# Pgm2a (Phosphoglucomutase 2a), Drosophila melanogaster [A1Z7P1]

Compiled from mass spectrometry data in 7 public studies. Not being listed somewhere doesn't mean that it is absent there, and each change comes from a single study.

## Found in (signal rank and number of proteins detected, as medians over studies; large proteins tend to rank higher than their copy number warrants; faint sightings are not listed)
- testis; #440 of 5700 (1 study)
- prepupa; #1200 of 6900 (1 study)
- larva; #1100 of 5100 (2 studies, 820 to 1300)
- whole body; #1200 of 4300 (2 studies, 1200 to 1300)
- head; #1500 of 5100 (2 studies, 1200 to 1800)

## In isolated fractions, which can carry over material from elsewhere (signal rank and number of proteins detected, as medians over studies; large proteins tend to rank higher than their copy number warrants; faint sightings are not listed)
- brain, mitochondria; #490 of 2000 (1 study)

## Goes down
- POLγ exonuclease-deficient mtDNA mutator vs tamas wild-type control — fat body of third instar Drosophila melanogaster larvae — 1.8x (n=4)